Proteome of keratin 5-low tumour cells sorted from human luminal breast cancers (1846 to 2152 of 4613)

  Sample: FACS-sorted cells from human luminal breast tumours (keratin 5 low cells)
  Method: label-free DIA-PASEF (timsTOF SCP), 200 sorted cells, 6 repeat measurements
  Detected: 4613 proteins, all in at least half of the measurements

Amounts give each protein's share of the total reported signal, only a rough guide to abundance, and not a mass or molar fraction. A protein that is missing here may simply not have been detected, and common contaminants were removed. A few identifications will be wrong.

1846. MRPL28 Large ribosomal subunit protein bL28m  67 ppm
1847. SH3GLB2 Endophilin-B2  67 ppm
1848. PSMD12 26S proteasome non-ATPase regulatory subunit 12  67 ppm
1849. REXO2 Oligoribonuclease, mitochondrial  67 ppm
1850. NUP43 Nucleoporin Nup43  67 ppm
1851. EIF3H Eukaryotic translation initiation factor 3 subunit H  67 ppm
1852. METAP1 Methionine aminopeptidase 1  67 ppm
1853. SLC67A1 Solute carrier family 67 member A1  67 ppm
1854. RBM17 Splicing factor 45  67 ppm
1855. CPT1A Carnitine O-palmitoyltransferase 1, liver isoform  67 ppm
1856. EXD2 Exonuclease 3'-5' domain-containing protein 2  67 ppm
1857. INF2 Inverted formin-2  67 ppm
1858. ERCC3 General transcription and DNA repair factor IIH helicase/translocase subunit XPB  67 ppm
1859. NUP54 Nucleoporin p54  67 ppm
1860. CBR1 Carbonyl reductase [NADPH] 1  67 ppm
1861. TBL3 Transducin beta-like protein 3  67 ppm
1862. GSTZ1 Maleylacetoacetate isomerase  67 ppm
1863. STXBP3 Syntaxin-binding protein 3  67 ppm
1864. TOR1AIP2 Torsin-1A-interacting protein 2  66 ppm
1865. SNRPA U1 small nuclear ribonucleoprotein A  66 ppm
1866. ZC3H11A Zinc finger CCCH domain-containing protein 11A  66 ppm
1867. DIDO1 Death-inducer obliterator 1  66 ppm
1868. TUBB2A Tubulin beta-2A chain  66 ppm
1869. GALNT1 Polypeptide N-acetylgalactosaminyltransferase 1  66 ppm
1870. OPLAH 5-oxoprolinase  66 ppm
1871. BANF1 Barrier-to-autointegration factor  66 ppm
1872. CHCHD2P9 Putative coiled-coil-helix-coiled-coil-helix domain-containing protein CHCHD2P9, mitochondrial  66 ppm
1873. SHC1 SHC-transforming protein 1  66 ppm
1874. IPO4 Importin-4  66 ppm
1875. ZMYM3 Zinc finger MYM-type protein 3  66 ppm
1876. C11orf54 Ester hydrolase C11orf54  66 ppm
1877. MAN1A1 Mannosyl-oligosaccharide 1,2-alpha-mannosidase IA  66 ppm
1878. MRPL51 Large ribosomal subunit protein mL51  66 ppm
1879. POLR2A DNA-directed RNA polymerase II subunit RPB1  66 ppm
1880. CDK11B Cyclin-dependent kinase 11B  66 ppm
1881. CD276 CD276 antigen  65 ppm
1882. EIF3E Eukaryotic translation initiation factor 3 subunit E  65 ppm
1883. NOP9 Nucleolar protein 9  65 ppm
1884. AK1 Adenylate kinase isoenzyme 1  65 ppm
1885. QTRT1 Queuine tRNA-ribosyltransferase catalytic subunit 1  65 ppm
1886. THYN1 Thymocyte nuclear protein 1  65 ppm
1887. NUP50 Nuclear pore complex protein Nup50  65 ppm
1888. MAD1L1 Mitotic spindle assembly checkpoint protein MAD1  65 ppm
1889. SUPV3L1 ATP-dependent RNA helicase SUPV3L1, mitochondrial  65 ppm
1890. EMC2 ER membrane protein complex subunit 2  65 ppm
1891. GUK1 Guanylate kinase  65 ppm
1892. PPM1G Protein phosphatase 1G  65 ppm
1893. PPP1R12A Protein phosphatase 1 regulatory subunit 12A  65 ppm
1894. ARPC1A Actin-related protein 2/3 complex subunit 1A  65 ppm
1895. CASP7 Caspase-7  65 ppm
1896. IRF2BPL Probable E3 ubiquitin-protein ligase IRF2BPL  65 ppm
1897. PLPBP Pyridoxal phosphate homeostasis protein  64 ppm
1898. BCAM Basal cell adhesion molecule  64 ppm
1899. ARHGEF6 Rho guanine nucleotide exchange factor 6  64 ppm
1900. SAR1B Small COPII coat GTPase SAR1B  64 ppm
1901. SRPRA Signal recognition particle receptor subunit alpha  64 ppm
1902. AP1M1 AP-1 complex subunit mu-1  64 ppm
1903. SRPRB Signal recognition particle receptor subunit beta  64 ppm
1904. HK2 Hexokinase-2  64 ppm
1905. PKP4 Plakophilin-4  64 ppm
1906. SMAD3 Mothers against decapentaplegic homolog 3  64 ppm
1907. TMEM68 DGAT1/2-independent enzyme synthesizing storage lipids  64 ppm
1908. MSN Moesin  64 ppm
1909. PITPNA Phosphatidylinositol transfer protein alpha isoform  64 ppm
1910. NUTF2 Nuclear transport factor 2  64 ppm
1911. USO1 General vesicular transport factor p115  64 ppm
1912. AKAP9 A-kinase anchor protein 9  64 ppm
1913. GIGYF2 GRB10-interacting GYF protein 2  64 ppm
1914. MESD LRP chaperone MESD  64 ppm
1915. EXOSC9 Exosome complex component RRP45  64 ppm
1916. FAF2 FAS-associated factor 2  63 ppm
1917. FUT8 Alpha-(1,6)-fucosyltransferase  63 ppm
1918. SGTA Small glutamine-rich tetratricopeptide repeat-containing protein alpha  63 ppm
1919. PFKL ATP-dependent 6-phosphofructokinase, liver type  63 ppm
1920. UFC1 Ubiquitin-fold modifier-conjugating enzyme 1  63 ppm
1921. HUWE1 E3 ubiquitin-protein ligase HUWE1  63 ppm
1922. TGM2 Protein-glutamine gamma-glutamyltransferase 2  63 ppm
1923. CNP 2',3'-cyclic-nucleotide 3'-phosphodiesterase  63 ppm
1924. SLC27A4 Long-chain fatty acid transport protein 4  63 ppm
1925. FARP1 FERM, ARHGEF and pleckstrin domain-containing protein 1  63 ppm
1926. IDH3G Isocitrate dehydrogenase [NAD] subunit gamma, mitochondrial  63 ppm
1927. GMFG Glia maturation factor gamma  63 ppm
1928. VTA1 Vacuolar protein sorting-associated protein VTA1 homolog  63 ppm
1929. TIMM9 Mitochondrial import inner membrane translocase subunit Tim9  63 ppm
1930. ZC3H14 Zinc finger CCCH domain-containing protein 14  63 ppm
1931. PLXNA1 Plexin-A1  63 ppm
1932. DMAP1 DNA methyltransferase 1-associated protein 1  63 ppm
1933. RAP2C Ras-related protein Rap-2c  63 ppm
1934. RBBP9 Serine hydrolase RBBP9  63 ppm
1935. KIAA2013 Uncharacterized protein KIAA2013  63 ppm
1936. FAM3C Protein FAM3C  63 ppm
1937. PRKRA Interferon-inducible double-stranded RNA-dependent protein kinase activator A  62 ppm
1938. STX17 Syntaxin-17  62 ppm
1939. SUPT6H Transcription elongation factor SPT6  62 ppm
1940. CAPS Calcyphosin  62 ppm
1941. FIS1 Mitochondrial fission 1 protein  62 ppm
1942. LARP7 La-related protein 7  62 ppm
1943. RANBP1 Ran-specific GTPase-activating protein  62 ppm
1944. SELENOF Selenoprotein F  62 ppm
1945. SLC25A4 ADP/ATP translocase 1  62 ppm
1946. CXXC1 CXXC-type zinc finger protein 1  62 ppm
1947. MIEF1 Mitochondrial ribosome and complex I assembly factor AltMIEF1  62 ppm
1948. PSMC3 26S proteasome regulatory subunit 6A  62 ppm
1949. ITPR3 Inositol 1,4,5-trisphosphate-gated calcium channel ITPR3  62 ppm
1950. CSNK2B Casein kinase II subunit beta  62 ppm
1951. SELENOH Selenoprotein H  62 ppm
1952. RRP15 RRP15-like protein  62 ppm
1953. BYSL Bystin  62 ppm
1954. COASY Bifunctional coenzyme A synthase  62 ppm
1955. LSM14A Protein LSM14 homolog A  62 ppm
1956. MRPS15 Small ribosomal subunit protein uS15m  62 ppm
1957. EXOSC6 Exosome complex component MTR3  62 ppm
1958. OSBP Oxysterol-binding protein 1  62 ppm
1959. CPNE1 Copine-1  62 ppm
1960. NUDT19 Acyl-coenzyme A diphosphatase NUDT19  62 ppm
1961. POLR2L DNA-directed RNA polymerases I, II, and III subunit RPABC5  62 ppm
1962. ZC3HAV1 Zinc finger CCCH-type antiviral protein 1  62 ppm
1963. YARS2 Tyrosine--tRNA ligase, mitochondrial  62 ppm
1964. DRG1 Developmentally-regulated GTP-binding protein 1  61 ppm
1965. RFC5 Replication factor C subunit 5  61 ppm
1966. THOC2 THO complex subunit 2  61 ppm
1967. VPS4B Vacuolar protein sorting-associated protein 4B  61 ppm
1968. POF1B Protein POF1B  61 ppm
1969. CD44 CD44 antigen  61 ppm
1970. GSPT2 Eukaryotic peptide chain release factor GTP-binding subunit ERF3B  61 ppm
1971. SMN1 Survival motor neuron protein  61 ppm
1972. UFM1 Ubiquitin-fold modifier 1  61 ppm
1973. GART Trifunctional purine biosynthetic protein adenosine-3  61 ppm
1974. GSTT1 Glutathione S-transferase theta-1  61 ppm
1975. CHMP3 Charged multivesicular body protein 3  61 ppm
1976. LARP1 La-related protein 1  61 ppm
1977. CAP1 Adenylyl cyclase-associated protein 1  61 ppm
1978. TUBGCP3 Gamma-tubulin complex component 3  61 ppm
1979. PABPC4 Polyadenylate-binding protein 4  61 ppm
1980. RBM12B RNA-binding protein 12B  61 ppm
1981. ARF4 ADP-ribosylation factor 4  61 ppm
1982. STXBP2 Syntaxin-binding protein 2  61 ppm
1983. CLPB Mitochondrial disaggregase  60 ppm
1984. NFKB2 Nuclear factor NF-kappa-B p100 subunit  60 ppm
1985. CUL9 Cullin-9  60 ppm
1986. MRPL48 Large ribosomal subunit protein mL48  60 ppm
1987. PYGL Glycogen phosphorylase, liver form  60 ppm
1988. FOXK1 Forkhead box protein K1  60 ppm
1989. RPRD2 Regulation of nuclear pre-mRNA domain-containing protein 2  60 ppm
1990. LARS2 Leucine--tRNA ligase, mitochondrial  60 ppm
1991. CRKL Crk-like protein  60 ppm
1992. ZC3H4 Zinc finger CCCH domain-containing protein 4  60 ppm
1993. MRPS35 Small ribosomal subunit protein mS35  60 ppm
1994. BAG6 Large proline-rich protein BAG6  60 ppm
1995. ERLEC1 Endoplasmic reticulum lectin 1  60 ppm
1996. ENPP1 Ectonucleotide pyrophosphatase/phosphodiesterase family member 1  60 ppm
1997. KIF5A Kinesin heavy chain isoform 5A  60 ppm
1998. CD2AP CD2-associated protein  60 ppm
1999. SMARCE1 SWI/SNF-related matrix-associated actin-dependent regulator of chromatin subfamily E member 1  60 ppm
2000. HLA-A HLA class I histocompatibility antigen, A alpha chain  60 ppm
2001. ZFR Zinc finger RNA-binding protein  60 ppm
2002. AFG2A ATPase family gene 2 protein homolog A  59 ppm, seen in 5 of 6
2003. PRP4K Serine/threonine-protein kinase PRP4 homolog  59 ppm
2004. ATP2C1 Calcium-transporting ATPase type 2C member 1  59 ppm
2005. WDR46 WD repeat-containing protein 46  59 ppm
2006. CDC73 Parafibromin  59 ppm
2007. PBDC1 Protein PBDC1  59 ppm
2008. SEC62 Translocation protein SEC62  59 ppm
2009. CD74 HLA class II histocompatibility antigen gamma chain  59 ppm
2010. SUGP2 SURP and G-patch domain-containing protein 2  59 ppm
2011. C11orf98 Uncharacterized protein C11orf98  59 ppm
2012. ADAM9 Disintegrin and metalloproteinase domain-containing protein 9  59 ppm
2013. THOC3 THO complex subunit 3  59 ppm
2014. MRPL46 Large ribosomal subunit protein mL46  59 ppm
2015. RCOR1 REST corepressor 1  59 ppm
2016. PSMC2 26S proteasome regulatory subunit 7  59 ppm
2017. LCMT1 Leucine carboxyl methyltransferase 1  59 ppm
2018. CRNKL1 Crooked neck-like protein 1  59 ppm
2019. STRAP Serine-threonine kinase receptor-associated protein  59 ppm
2020. ACOT9 Acyl-coenzyme A thioesterase 9, mitochondrial  59 ppm
2021. GATA3 Trans-acting T-cell-specific transcription factor GATA-3  59 ppm
2022. UBAP2L Ubiquitin-associated protein 2-like  59 ppm
2023. THNSL1 Threonine synthase-like 1  59 ppm
2024. PNKP Bifunctional polynucleotide phosphatase/kinase  59 ppm
2025. PSMD14 26S proteasome non-ATPase regulatory subunit 14  58 ppm
2026. HMGN2 Non-histone chromosomal protein HMG-17  58 ppm
2027. UBXN1 UBX domain-containing protein 1  58 ppm
2028. ALAD Delta-aminolevulinic acid dehydratase  58 ppm
2029. ARL2 ADP-ribosylation factor-like protein 2  58 ppm
2030. MPHOSPH10 U3 small nucleolar ribonucleoprotein protein MPP10  58 ppm
2031. GPRC5A Retinoic acid-induced protein 3  58 ppm
2032. BRIX1 Ribosome biogenesis protein BRX1 homolog  58 ppm
2033. EIF2B5 Translation initiation factor eIF2B subunit epsilon  58 ppm
2034. HDLBP Vigilin  58 ppm
2035. FYCO1 FYVE and coiled-coil domain-containing protein 1  58 ppm
2036. NSA2 Ribosome biogenesis protein NSA2 homolog  58 ppm
2037. SRP54 Signal recognition particle subunit SRP54  58 ppm
2038. EIF3CL Eukaryotic translation initiation factor 3 subunit C-like protein  58 ppm
2039. CHRAC1 Chromatin accessibility complex protein 1  58 ppm
2040. AQR RNA helicase aquarius  58 ppm
2041. PALLD Palladin  58 ppm
2042. CPOX Oxygen-dependent coproporphyrinogen-III oxidase, mitochondrial  58 ppm
2043. PDS5A Sister chromatid cohesion protein PDS5 homolog A  58 ppm
2044. SNAP29 Synaptosomal-associated protein 29  57 ppm
2045. CHCHD6 MICOS complex subunit MIC25  57 ppm
2046. BMS1 Ribosome biogenesis protein BMS1 homolog  57 ppm
2047. MRPL55 Large ribosomal subunit protein mL55  57 ppm
2048. MYO18A Unconventional myosin-XVIIIa  57 ppm
2049. NUCKS1 Nuclear ubiquitous casein and cyclin-dependent kinase substrate 1  57 ppm
2050. B3GAT3 Galactosylgalactosylxylosylprotein 3-beta-glucuronosyltransferase 3  57 ppm
2051. METTL1 tRNA (guanine-N(7)-)-methyltransferase  57 ppm
2052. PSMC5 26S proteasome regulatory subunit 8  57 ppm
2053. ETV6 Transcription factor ETV6  57 ppm
2054. SURF1 Surfeit locus protein 1  57 ppm
2055. DDX54 ATP-dependent RNA helicase DDX54  57 ppm
2056. TMEM63A Mechanosensitive cation channel TMEM63A  57 ppm
2057. DCAF13 DDB1- and CUL4-associated factor 13  57 ppm
2058. EHD4 EH domain-containing protein 4  57 ppm
2059. MEMO1 Protein MEMO1  57 ppm
2060. SEPHS1 Selenide, water dikinase 1  57 ppm
2061. DPP7 Dipeptidyl peptidase 2  57 ppm
2062. ADNP Activity-dependent neuroprotector homeobox protein  57 ppm
2063. ERH Enhancer of rudimentary homolog  57 ppm
2064. KPNA1 Importin subunit alpha-5  57 ppm
2065. RNF2 E3 ubiquitin-protein ligase RING2  57 ppm
2066. PARN Poly(A)-specific ribonuclease PARN  57 ppm
2067. ABI1 Abl interactor 1  56 ppm
2068. PSMB4 Proteasome subunit beta type-4  56 ppm
2069. NDUFAF4 NADH dehydrogenase [ubiquinone] 1 alpha subcomplex assembly factor 4  56 ppm
2070. UBR4 E3 ubiquitin-protein ligase UBR4  56 ppm
2071. TRIM25 E3 ubiquitin/ISG15 ligase TRIM25  56 ppm
2072. EIF4B Eukaryotic translation initiation factor 4B  56 ppm
2073. DEGS1 Sphingolipid delta(4)-desaturase DES1  56 ppm
2074. EIF3F Eukaryotic translation initiation factor 3 subunit F  56 ppm
2075. MFN2 Mitofusin-2  56 ppm
2076. EIF3I Eukaryotic translation initiation factor 3 subunit I  56 ppm
2077. IFT122 Intraflagellar transport protein 122 homolog  56 ppm
2078. UNC45A Protein unc-45 homolog A  56 ppm
2079. TCEAL4 Transcription elongation factor A protein-like 4  56 ppm
2080. RBM15 RNA-binding protein 15  56 ppm
2081. TRNT1 CCA tRNA nucleotidyltransferase 1, mitochondrial  56 ppm
2082. OSGEP tRNA N6-adenosine threonylcarbamoyltransferase  56 ppm
2083. ERBB2 Receptor tyrosine-protein kinase erbB-2  56 ppm
2084. NMT1 Glycylpeptide N-tetradecanoyltransferase 1  56 ppm
2085. ESRP2 Epithelial splicing regulatory protein 2  56 ppm
2086. MFF Mitochondrial fission factor  56 ppm
2087. BRD2 Bromodomain-containing protein 2  56 ppm
2088. PDAP1 28 kDa heat- and acid-stable phosphoprotein  56 ppm
2089. LRRFIP1 Leucine-rich repeat flightless-interacting protein 1  56 ppm
2090. MRPS30 Large ribosomal subunit protein mL65  56 ppm
2091. GTF3C4 General transcription factor 3C polypeptide 4  55 ppm
2092. BRD4 Bromodomain-containing protein 4  55 ppm
2093. BCL2L13 Bcl-2-like protein 13  55 ppm
2094. IDH3B Isocitrate dehydrogenase [NAD] subunit beta, mitochondrial  55 ppm
2095. IGF2R Cation-independent mannose-6-phosphate receptor  55 ppm
2096. RHOG Rho-related GTP-binding protein RhoG  55 ppm
2097. GPAT4 Glycerol-3-phosphate acyltransferase 4  55 ppm
2098. BAG3 BAG family molecular chaperone regulator 3  55 ppm
2099. RABL6 Rab-like protein 6  55 ppm
2100. RFC2 Replication factor C subunit 2  55 ppm
2101. SDHC Succinate dehydrogenase cytochrome b560 subunit, mitochondrial  55 ppm
2102. NMNAT3 Nicotinamide/nicotinic acid mononucleotide adenylyltransferase 3  55 ppm
2103. PREX1 Phosphatidylinositol 3,4,5-trisphosphate-dependent Rac exchanger 1 protein  55 ppm
2104. PPP3CA Protein phosphatase 3 catalytic subunit alpha  55 ppm
2105. ISCA2 Iron-sulfur cluster assembly 2 homolog, mitochondrial  55 ppm
2106. SNRPB2 U2 small nuclear ribonucleoprotein B''  55 ppm
2107. SERPINB1 Leukocyte elastase inhibitor  55 ppm
2108. SLC25A35 Solute carrier family 25 member 35  55 ppm
2109. ARL1 ADP-ribosylation factor-like protein 1  55 ppm
2110. DBNL Drebrin-like protein  55 ppm
2111. KLC4 Kinesin light chain 4  55 ppm
2112. LIN7C Protein lin-7 homolog C  55 ppm
2113. DENND4C DENN domain-containing protein 4C  55 ppm
2114. CSNK1D Casein kinase I isoform delta  55 ppm
2115. BCAS2 Pre-mRNA-splicing factor SPF27  55 ppm
2116. BCL2L1 Bcl-2-like protein 1  54 ppm
2117. ENSA Alpha-endosulfine  54 ppm
2118. RFC1 Replication factor C subunit 1  54 ppm
2119. RAB4A Ras-related protein Rab-4A  54 ppm
2120. GMFB Glia maturation factor beta  54 ppm
2121. GTF3C3 General transcription factor 3C polypeptide 3  54 ppm
2122. ASH2L Set1/Ash2 histone methyltransferase complex subunit ASH2  54 ppm
2123. ITGA2 Integrin alpha-2  54 ppm
2124. CLCN7 H(+)/Cl(-) exchange transporter 7  54 ppm
2125. SREK1 Splicing regulatory glutamine/lysine-rich protein 1  54 ppm
2126. ABCB8 Mitochondrial potassium channel ATP-binding subunit  54 ppm
2127. AP1M2 AP-1 complex subunit mu-2  54 ppm
2128. MAP7 Ensconsin  54 ppm
2129. PTP4A2 Protein tyrosine phosphatase type IVA 2  54 ppm
2130. XPNPEP3 Xaa-Pro aminopeptidase 3  54 ppm
2131. ZNF185 Zinc finger protein 185  54 ppm
2132. SLC30A7 Zinc transporter 7  54 ppm
2133. RBM34 RNA-binding protein 34  54 ppm
2134. TPD52L2 Tumor protein D54  54 ppm
2135. TIMP1 Metalloproteinase inhibitor 1  54 ppm
2136. PNPLA6 Patatin-like phospholipase domain-containing protein 6  54 ppm
2137. HCCS Holocytochrome c-type synthase  54 ppm
2138. CHAMP1 Chromosome alignment-maintaining phosphoprotein 1  54 ppm
2139. PFAS Phosphoribosylformylglycinamidine synthase  54 ppm
2140. FN1 Fibronectin  54 ppm
2141. ATAD1 Outer mitochondrial transmembrane helix translocase  54 ppm
2142. ARL3 ADP-ribosylation factor-like protein 3  54 ppm
2143. NUDT5 ADP-sugar pyrophosphatase  54 ppm
2144. PTGR1 Prostaglandin reductase 1  54 ppm
2145. RBM6 RNA-binding protein 6  54 ppm
2146. NCOR1 Nuclear receptor corepressor 1  53 ppm
2147. COG2 Conserved oligomeric Golgi complex subunit 2  53 ppm
2148. GTF2F1 General transcription factor IIF subunit 1  53 ppm
2149. NPTN Neuroplastin  53 ppm
2150. OGA Protein O-GlcNAcase  53 ppm
2151. CDK11A Cyclin-dependent kinase 11A  53 ppm
2152. AMDHD2 N-acetylglucosamine-6-phosphate deacetylase  53 ppm